MG 18:3

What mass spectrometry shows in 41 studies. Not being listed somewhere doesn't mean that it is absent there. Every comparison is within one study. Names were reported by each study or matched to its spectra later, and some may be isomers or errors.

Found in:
blood plasma (Homo sapiens) [6 studies]
cecal contents (Mus musculus) [3 studies]
blood serum (Mus musculus) [3 studies]
blood plasma (Mus musculus) [3 studies]
feces (Homo sapiens) [2 studies]
liver (Mus musculus) [2 studies]
colon contents (Mus musculus) [2 studies]
right ventricle (Rattus norvegicus) [2 studies]
aerial parts (Arabidopsis thaliana) [1 study]
MDCK cells (Canis lupus familiaris) [1 study]
mother bulb (Corydalis yanhusuo) [1 study]
son bulb (Corydalis yanhusuo) [1 study]
skeletal muscle (Danio rerio) [1 study]
head (Drosophila melanogaster) [1 study]
fruit (Eriobotrya japonica) [1 study]
blood serum (Homo sapiens) [1 study]
liver (Homo sapiens) [1 study]
frontal cortex (Homo sapiens) [1 study]
adrenal gland (Mus musculus) [1 study]
cecal contents (Mus musculus with Clostridioides difficile) [1 study]
epididymal adipose tissue (Mus musculus) [1 study]
feces (Mus musculus) [1 study]
kidney (Mus musculus) [1 study]
liver tumor (Mus musculus) [1 study]
blood plasma (Mus musculus with Plasmodium chabaudi) [1 study]
cecum (Mus musculus with Escherichia coli) [1 study]
cecum (Mus musculus) [1 study]
cecal contents (Mus musculus with Eggerthella lenta) [1 study]
large intestine contents (Mus musculus) [1 study]
large intestine contents (Mus musculus with Eggerthella lenta) [1 study]
small intestine contents (Mus musculus) [1 study]
small intestine contents (Mus musculus with Eggerthella lenta) [1 study]
heart (Mus musculus) [1 study]
colon mucosa (Mus musculus) [1 study]
stomach contents (Mus musculus) [1 study]
proximal small intestine contents (Mus musculus) [1 study]
mid small intestine contents (Mus musculus) [1 study]
distal small intestine contents (Mus musculus) [1 study]
gastrocnemius muscle (Mus musculus) [1 study]
aerial parts (Oryza sativa) [1 study]
fruit (Phoenix dactylifera) [1 study]
blood plasma (Rattus norvegicus) [1 study]
aerial parts (Solanum melongena) [1 study]
seed (Vigna unguiculata) [1 study]
small intestine lumen (microbial community with Homo sapiens) [1 study]
feces (microbial community with Homo sapiens) [1 study]

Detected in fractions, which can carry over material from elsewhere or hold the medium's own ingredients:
frontal cortex, extracellular vesicles (Homo sapiens) [1 study]

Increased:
night (ZT17) vs day (ZT5) in db/db mice — EDTA blood plasma of 10-month-old male db/db mice — 6.3-fold (n=3)
Plasmodium chabaudi infection vs uninfected — plasma of female NZO/HILtJ mice — 1.7-fold (n=10)
STZ plus high-fat diet (STAM) vs control at 7 weeks of age — serum of male C57BL/6 STAM-model mice at 7 weeks of age — 2.7-fold (n=5)
soaked 5 h vs control (unsoaked) seeds — seeds of cowpea (Vigna unguiculata) — 2.2-fold (n=3)
germinated 24 h (30 °C, 6 h light, 110% water) vs soaked 5 h — seeds of cowpea (Vigna unguiculata) — 2.2-fold (n=3)
Alport syndrome vs diabetic kidney disease — urine of adult human donors — 1.5-fold (n=15)

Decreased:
ozone vs air exposure, both on normal drinking water — serum of adult male C57BL/6J mice — 2.1-fold (n=8)
amoxicillin vs vehicle — luminal contents of the cecum of C57BL/6 mice — 5.7-fold (n=6)
aged (112 weeks) vs young (8 weeks) — liver of male C57BL/6J mice — 2.4-fold (n=5)
maturity period vs expansion period — mother bulbs of field-grown Corydalis yanhusuo — 2.5-fold (n=3)
monocrotaline with vehicle vs control — right ventricular free wall of adult male rats — 2.5-fold (n=10)
maturity period vs expansion period — son bulbs of field-grown Corydalis yanhusuo — 9.2-fold (n=3)

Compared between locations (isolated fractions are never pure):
son bulb vs mother bulb, expansion period — Corydalis yanhusuo — 1.9-fold higher (n=3)